rnmV Ribonuclease M5 in Bacillus subtilis

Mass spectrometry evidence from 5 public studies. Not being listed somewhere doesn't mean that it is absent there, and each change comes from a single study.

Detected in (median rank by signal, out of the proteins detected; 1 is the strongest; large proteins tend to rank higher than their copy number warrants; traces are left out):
- cultured cells — rank 830 of 1700 (4 studies, 650 to 1400)

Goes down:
- Bacillus subtilis PY79 wild-type cells; 3% ethanol (60 min) vs untreated: 2-fold (n=3)
- Bacillus subtilis PY79 cells with clean deletion of rsbRA-rsbS and all other stressosome components; 3% ethanol (60 min) vs untreated, in stressosome deletion strain: 1.9-fold (n=3)
- Bacillus subtilis PY79 cells with stop codons in rsbRA and rsbS and deletion of other stressosome components; 3% ethanol (60 min) vs untreated, in rsbRA/rsbS stop-codon strain: 1.7-fold (n=3)
- Bacillus subtilis cultures grown in LB medium at 37 °C; 15 min at 54 °C vs before heat shock, wild type: 3-fold (n=3)
- Bacillus subtilis cultures grown in LB medium at 37 °C; 30 min at 54 °C vs before heat shock, ymcA deletion: 5.3-fold (n=3)
- Bacillus subtilis cultures grown in LB medium at 37 °C; 60 min at 54 °C vs before heat shock, ymcA deletion: 6.6-fold (n=3)
- pellicle biofilm of Bacillus subtilis NCIB 3610; 20 h vs 8 h of biofilm growth: 3.3-fold (n=3)
- pellicle biofilm of Bacillus subtilis NCIB 3610; 32 h vs 8 h of biofilm growth: 4.2-fold (n=3)